Pcsk5 Proprotein convertase subtilisin/kexin type 5 in Mus musculus

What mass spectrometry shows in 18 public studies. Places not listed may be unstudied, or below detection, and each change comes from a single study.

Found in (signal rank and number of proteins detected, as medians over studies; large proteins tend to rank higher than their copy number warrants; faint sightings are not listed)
  small intestine | #1800 of 6900 (1 study)
  small intestine epithelium | #1700 of 4900 (1 study)
  intestine | #1900 of 6000 (4 studies, 1100 to 2400)
  jejunum | #2500 of 7600 (2 studies, 1500 to 3500)
  blood plasma | #1500 of 2400 (1 study)
  intestinal epithelial cells | #3600 of 7300 (1 study)
  cortical neurons | #4000 of 8600 (1 study)

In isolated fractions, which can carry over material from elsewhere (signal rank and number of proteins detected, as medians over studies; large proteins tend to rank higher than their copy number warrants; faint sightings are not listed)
  dermal microvascular endothelial cells, extracellular vesicles | #590 of 3300 (1 study)
  kidney, nuclear extract | #1800 of 7200 (1 study)

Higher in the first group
  intestinal epithelial cells isolated from the colon of mice | wild-type Citrobacter rodentium infection vs uninfected | 1.4-fold (n=2)
  mini-gut organoids grown from mouse Lgr5+ intestinal stem cells in Matrigel | differentiated enterocyte-like state (Wnt inhibition with IWP-2) vs crypt-like state (Wnt stimulation with CHIR99021) | quantified only in differentiated (n=3)
  mini-gut organoids grown in Matrigel from mouse Lgr5+ intestinal stem cells | differentiated (Wnt inhibition, IWP-2) vs crypt-like (Wnt stimulation, CHIR99021) | quantified only in Differentiated (n=3)
  livers of adult female mice after 24 h fasting | hepatocyte Tsc1 knockout with RagA GTP vs wild type | 1.6-fold (n=4)
  quiescent primary lung fibroblasts from mice, grown to confluence in culture | 450 mOsm/l medium vs 350 mOsm/l control, both at 37 °C | 1.7-fold (n=2)

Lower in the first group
  primary hepatocytes isolated from liver of adult male C57BL/6NTac mice and 2D-cultured vs liver of adult male C57BL/6NTac mice | 24 h 2D culture of primary hepatocytes vs whole liver | quantified only in Liver (n=8)